## Homo sapiens WDR35 WD repeat-containing protein 35

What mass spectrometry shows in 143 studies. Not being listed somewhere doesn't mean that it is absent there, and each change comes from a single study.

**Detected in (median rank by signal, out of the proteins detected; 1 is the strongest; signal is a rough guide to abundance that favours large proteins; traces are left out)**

testis	#300 of 5700 (1 study)
ovarian tumor	#960 of 6400 (1 study)
nasal epithelium ALI culture (Homo sapiens with Severe acute respiratory syndrome coronavirus 2)	#1400 of 4300 (1 study)
nasal epithelium ALI culture	#1400 of 4300 (1 study)
sperm	#1700 of 5000 (4 studies, 790 to 2600)
differentiated neurons	#1500 of 3200 (1 study)
mesenchymal stem cells	#2100 of 6300 (1 study)
NLF cells	#1700 of 3600 (1 study)
osteoblasts	#2400 of 7100 (1 study)
breast	#2500 of 7300 (1 study)
tumor interstitial fluid	#1400 of 2200 (1 study)
bone marrow mesenchymal stem cells	#2600 of 7100 (1 study)
iPSC-derived neural cells	#2800 of 8300 (1 study)
D283 Med cells	#3400 of 9600 (1 study)
retinal pigment epithelium	#2900 of 7100 (1 study)
synovial membrane	#2900 of 7000 (1 study)
ARPE-19 cells	#3200 of 8300 (1 study)
GSC456 glioblastoma stem cells	#3100 of 7000 (1 study)
differentiated neural progenitor cells	#2900 of 5900 (1 study)
mesangial cells	#3200 of 6800 (1 study)
giant cell tumor of bone cells	#3200 of 7000 (1 study)
germinal vesicle oocytes	#3000 of 6000 (1 study)
iPSC-derived astrocytes (Homo sapiens with JC polyomavirus)	#3400 of 7600 (1 study)
embryoid bodies	#3800 of 9500 (1 study)
NCI-H2030 cells	#3400 of 7900 (1 study)
MIA PaCa-2 cells	#3200 of 7000 (3 studies, 2700 to 4300)
SW1463 cells	#3700 of 8600 (1 study)
osteosarcoma cells	#3300 of 7100 (1 study)
K029A cells	#3400 of 6600 (1 study)
bronchoalveolar lavage fluid	#2900 of 4600 (1 study)
iPSC-derived retinal pigment epithelium	#3700 of 7600 (1 study)
22Rv1 cells	#3600 of 7300 (1 study)
foreskin fibroblasts	#4000 of 9000 (1 study)
heart left ventricle	#3200 of 5500 (1 study)
cerebral organoids	#3800 of 7300 (2 studies, 3300 to 4300)
articular chondrocytes	#3800 of 7200 (1 study)
renal proximal tubular epithelial cells (Homo sapiens with BK polyomavirus)	#3900 of 7500 (1 study)
LNCaP cells	#4300 of 8800 (1 study)
mammary xenograft tumor (Homo sapiens with Mus musculus)	#4100 of 8100 (1 study)
kidney tubular epithelial cells	#4400 of 9200 (1 study)
renal proximal tubular epithelial cells	#4000 of 7500 (1 study)
MCF7 cells	#3600 of 6000 (4 studies, 800 to 5800)
embryonic stem cells	#4500 of 9300 (2 studies, 3700 to 5400)
SH-SY5Y cells	#4600 of 9400 (5 studies, 1800 to 5800)
NCI-H1975 cells	#4200 of 7900 (1 study)
PSN1 cells	#4500 of 8900 (1 study)
NCI-H660 cells	#4700 of 9500 (1 study)
HL-60 cells	#3700 of 5900 (1 study)
pancreatic tumor	#4400 of 8200 (2 studies, 4400 to 4500)
A549 cells	#4300 of 7500 (10 studies, middle half 3500 to 4900)
A431 cells	#4500 of 7900 (1 study)
2-cell embryo	#3900 of 6100 (1 study)
SK-MEL-2 cells	#4600 of 8000 (1 study)
prefrontal cortex	#4700 of 8500 (1 study)
BT-549 cells	#4400 of 7500 (1 study)
induced neurons	#4600 of 8000 (2 studies, 4000 to 5200)
synovial fibroblasts	#4000 of 6000 (1 study)
A549 cells (Homo sapiens with Simian adenovirus Y25 with Severe acute respiratory syndrome coronavirus 2)	#4200 of 6400 (1 study)
BLM cells	#4600 of 7700 (1 study)
glioblastoma	#4800 of 8300 (2 studies, 4000 to 5600)
HEK293T cells	#4700 of 7800 (9 studies, middle half 4200 to 4900)
AsPC-1 cells	#4400 of 6700 (1 study)
iPSC-derived cardiac cells	#4400 of 6800 (1 study)
NB1 cells	#5000 of 8300 (2 studies, 4100 to 5800)
A375 cells	#5100 of 9000 (1 study)
Jurkat cells	#5000 of 8400 (2 studies, 3700 to 6400)
iPSC-derived dopaminergic neurons	#5100 of 8800 (1 study)
RKO cells	#4600 of 7000 (1 study)
HFFF-TERT fibroblasts	#4600 of 6900 (2 studies, 4000 to 5200)
HEK293 cells	#5200 of 8700 (7 studies, 3700 to 5900)
TIG-3 cells	#4600 of 6700 (1 study)
iPSC-derived neuronal cells	#4900 of 7600 (1 study)
H1299 cells	#4900 of 7500 (2 studies, 4800 to 5000)
induced pluripotent stem cells	#5100 of 8000 (7 studies, 4000 to 5400)
A2780 cells	#4900 of 7300 (1 study)
LPS141 cells	#5300 of 8200 (1 study)
valve interstitial cells	#5100 of 7600 (1 study)
PC-3 cells	#5600 of 9000 (1 study)
SW620 cells	#5300 of 7900 (1 study)
HCT116 cells	#5700 of 9000 (3 studies, 3400 to 6600)
1321N1 cells	#6200 of 11000 (1 study)
HT-29 cells	#5800 of 9400 (2 studies, 5600 to 6100)
A549 cells (Homo sapiens with Influenza A virus)	#5700 of 8800 (2 studies, 5500 to 5900)
COR-L24 cells	#5600 of 8500 (1 study)
SK-MEL-147 cells	#5400 of 8000 (1 study)
lentoid bodies	#5700 of 8700 (1 study)
Mast97 cells	#5700 of 8700 (1 study)
PANC-1 cells	#5700 of 8600 (1 study)
MEL202 R625G-DEG cells	#5400 of 7900 (1 study)
cultured cancer cells	#5700 of 8300 (1 study)
LP-1 cells	#5600 of 8100 (1 study)
HT-1080 cells	#6000 of 8900 (1 study)
HEK293 Flp-In cells	#5800 of 8400 (1 study)
Huh7 cells	#6500 of 10000 (2 studies)
MAST109 cells	#6000 of 8700 (1 study)
lymphoma cell lines	#6200 of 9100 (1 study)
KCNR cells	#6100 of 8700 (1 study)
T-REx-293 cells	#6200 of 8900 (1 study)
SK-MEL-28 cells	#6900 of 11000 (1 study)
Merkel cell carcinoma xenograft tumor (Homo sapiens with Mus musculus)	#7000 of 11000 (1 study)
MDA-MB-468 cells	#7200 of 11000 (1 study)
iPSC-derived cardiomyocytes	#7600 of 11000 (1 study)

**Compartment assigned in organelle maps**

nucleus (UniProt gives cytoplasm and cytoskeleton)	U2OS cells, SGBS adipocytes
cytosol	NCI-H727 cells
nucleus/chromatin (UniProt gives cytoplasm and cytoskeleton)	U2OS cells

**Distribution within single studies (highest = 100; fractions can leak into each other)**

HCC1419 cells 100, CAL-51 cells 89, T47D cells 89, MDA-MB-157 cells 68, down to SUM149PT cells 41
MOLT-14 cells 100, LC4-1 cells 99, Jurkat cells 74, PF-382 cells 72, down to KARPAS-45 cells 11
NCI-H2030 cells 100, NCI-H1975 cells 63, A431 cells 55, SK-MEL-2 cells 53, down to MCF7 cells 20

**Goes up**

22Rv1 prostate cancer cells vs benign RWPE-1 cells, both in MEM, in human 22Rv1 prostate cancer cells vs human RWPE-1 benign prostate epithelial cells: quantified only in 22Rv1 (n=3)
osteogenic induction for 14 days vs growth medium (day 0), control shRNA cells, in human ASC/TERT1 adipose-derived mesenchymal stem cells carrying a control shRNA vector: 2.9× (n=3)
EBV infection (2 days) vs uninfected, in primary B cells isolated from human peripheral blood and cultured: 1.9× (n=3)
SARS-CoV-2 infection (24 h) vs mock, in human Calu-3 cells: 1.7× (n=3)
30 days of differentiation vs undifferentiated stem cells, in human neocortex-derived neuroepithelial stem cell cultures: 10× (n=3)
60 days of differentiation vs undifferentiated stem cells, in human neocortex-derived neuroepithelial stem cell cultures: 10× (n=3)
90 days of differentiation vs undifferentiated stem cells, in human neocortex-derived neuroepithelial stem cell cultures: 8.7× (n=3)
120 days of differentiation vs undifferentiated stem cells, in human neocortex-derived neuroepithelial stem cell cultures: 5.4× (n=2)
gefitinib-resistant HCC827/GR vs parental HCC827, in human HCC827 lung adenocarcinoma cells: 1.9× (n=3)
narciclasine (24 h) vs DMSO, in human HMC3 microglial cells: 1.8× (n=3)
LNCaP prostate cancer cells vs benign RWPE-1 cells, both in MEM, in human LNCaP prostate cancer cells vs human RWPE-1 benign prostate epithelial cells: quantified only in LNCaP (n=3)
PC3 prostate cancer cells vs benign RWPE-1 cells, both in MEM, in human PC3 prostate cancer cells vs human RWPE-1 benign prostate epithelial cells: quantified only in PC3 (n=3)
day 8 vs day 0 of neuronal induction, 2D culture, in human ReNcell neural stem cells differentiated into neurons: 1.4× (n=2)
day 18 vs day 0 of neuronal induction, 2D culture, in human ReNcell neural stem cells differentiated into neurons: 1.4× (n=2)
day 8 vs day 0 of neuronal induction, 3D culture, in human ReNcell neural stem cells differentiated into neurons: 1.4× (n=2)
day 18 vs day 0 of neuronal induction, 3D culture, in human ReNcell neural stem cells differentiated into neurons: 1.4× (n=2)

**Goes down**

triple-negative breast tumor vs matched adjacent non-tumor tissue, in surgically resected breast tissue from patients with triple-negative breast cancer: 1.9× (n=9)
covalent PIN1 inhibitor CL41 vs DMSO, in cultured human cells: 1.5× (n=2)
covalent PIN1 inhibitor CL71 vs DMSO, in cultured human cells: 1.5× (n=2)
embryoid body differentiation vs undifferentiated stem cells, in embryoid bodies differentiated from human HS980 embryonic stem cells vs human HS980 embryonic stem cells: 1.5× (n=3)
STIL vs FOXJ1-negative epithelium, in laser-microdissected epithelial cells from human fallopian tube lesions and high-grade serous carcinoma: 2× (n=8)
p53 signature vs FOXJ1-negative epithelium, in laser-microdissected epithelial cells from human fallopian tube lesions and high-grade serous carcinoma: 2× (n=5)
invasive carcinoma vs FOXJ1-negative epithelium, in laser-microdissected epithelial cells from human fallopian tube lesions and high-grade serous carcinoma: 3.4× (n=6)
CB039 (24 h) vs DMSO, in human HCT-116 colon cancer cells: 1.5× (n=4)
CB093 (24 h) vs DMSO, in human HCT-116 colon cancer cells: 1.6× (n=4)
DMAG-17 (3 days) vs untreated, in proliferative early-passage human IMR90 lung fibroblasts: 1.9× (n=3)
day 1 vs day 0 of neuronal differentiation, in H9 human embryonic stem cells differentiating into induced neurons by NGN2 induction: 1.8× (n=2)
day 2 vs day 0 of neuronal differentiation, in H9 human embryonic stem cells differentiating into induced neurons by NGN2 induction: 2.1× (n=2)
day 4 vs day 0 of neuronal differentiation, in H9 human embryonic stem cells differentiating into induced neurons by NGN2 induction: 1.3× (n=2)
day 8 vs day 0 of neuronal differentiation, in H9 human embryonic stem cells differentiating into induced neurons by NGN2 induction: 1.4× (n=2)
day 10 vs day 0 of neuronal differentiation, in H9 human embryonic stem cells differentiating into induced neurons by NGN2 induction: 1.3× (n=2)
iPSC-derived endothelial cells (day 21) vs undifferentiated iPSCs, in human iPSC-derived endothelial cells vs human induced pluripotent stem cells: 2.3× (n=3)
day 7 of neuronal differentiation vs undifferentiated iPSCs, in human KOLF2.1J iPSCs differentiated into neurons in culture: 1.6× (n=5)
day 10 of neuronal differentiation vs undifferentiated iPSCs, in human KOLF2.1J iPSCs differentiated into neurons in culture: 1.6× (n=5)
day 14 of neuronal differentiation vs undifferentiated iPSCs, in human KOLF2.1J iPSCs differentiated into neurons in culture: 2.3× (n=5)
day 21 of neuronal differentiation vs undifferentiated iPSCs, in human KOLF2.1J iPSCs differentiated into neurons in culture: 1.5× (n=5)
day 1 vs day 0 of doxycycline-induced NGN3 differentiation, in human NGN3-inducible iPSC-derived neurons (NGN3m line) differentiated in culture: quantified only in Day 0 (n=3)
day 5 vs day 0 of doxycycline-induced NGN3 differentiation, in human NGN3-inducible iPSC-derived neurons (NGN3m line) differentiated in culture: quantified only in Day 0 (n=3)
day 5 vs day 3 of doxycycline-induced NGN3 differentiation, in human NGN3-inducible iPSC-derived neurons (NGN3m line) differentiated in culture: quantified only in Day 3 (n=3)
day 4 of differentiation vs day 0 iPSCs, in human Ff-I01 iPSCs differentiated into hepatocyte-like cells in 2D culture: 2.4× (n=2)
day 7 of differentiation vs day 0 iPSCs, in human Ff-I01 iPSCs differentiated into hepatocyte-like cells in 2D culture: 3.1× (n=3)
day 9 of differentiation vs day 0 iPSCs, in human Ff-I01 iPSCs differentiated into hepatocyte-like cells in 2D culture: 3× (n=3)
day 11 of differentiation vs day 0 iPSCs, in human Ff-I01 iPSCs differentiated into hepatocyte-like cells in 2D culture: 3.3× (n=3); this study has 3 more such comparisons
tamoxifen-resistant (TAMR) cells with 4-hydroxytamoxifen vs parental cells in normal medium, in human MCF7 breast cancer cells: 1.9× (n=3)
5 uM brequinar (24 h) vs DMSO, in human PaTu-8988T pancreatic cancer cells: 1.4× (n=3)
compound T (48 h) vs DMSO, in human PC3 cells: 2× (n=3)
JNJ-64619178 plus indisulam (96 h) vs DMSO, in human PSN1 pancreatic cancer cells: 1.8× (n=8)
acidic pH 6.4 vs pH 7.4, both in hypoxia, in human SW1222 colorectal cancer cells: 1.8× (n=3)
reconditioning with whole blood vs decellularized, in tissue-engineered human veins: 1.3× (n=15)

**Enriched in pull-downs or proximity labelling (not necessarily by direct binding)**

wild-type IFT140 pull-down vs RAF1 control pull-down, in Strep/Flag affinity pull-downs from stable HEK293 cells: 43× (n=36)
PSMA4-BirA* pull-down vs BirA* alone, in streptavidin pull-downs from human HEK293T (Flp-In T-REx 293) cells with tetracycline-induced expression of the biotin ligase BirA*, grown with biotin: 4.1× (n=4)
PSMC2-BirA* pull-down vs BirA* alone, in streptavidin pull-downs from human HEK293T (Flp-In T-REx 293) cells with tetracycline-induced expression of the biotin ligase BirA*, grown with biotin: 3.8× (n=4)
LCA5 pull-down vs RAF1 control pull-down, in Cas9 control cells, in Strep/FLAG-tag pull-downs from human HEK293T cells: quantified only in control LCA5 (n=4)
LCA5 pull-down vs RAF1 control pull-down, in TTC30B knockout cells, in Strep/FLAG-tag pull-downs from human HEK293T cells: quantified only in B-KO LCA5 (n=4)
LCA5 pull-down vs RAF1 control pull-down, in TTC30A/B double knockout cells, in Strep/FLAG-tag pull-downs from human HEK293T cells: quantified only in double-KO LCA5 (n=4)

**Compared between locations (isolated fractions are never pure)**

FOXJ1-positive vs FOXJ1-negative epithelium, in laser-microdissected epithelial cells from human fallopian tube lesions and high-grade serous carcinoma: 2.6× higher (n=25)
hiPS cells vs HEK293 cells, both carrying inducible KRAB-dCas9, in Homo sapiens: 12× lower (n=3)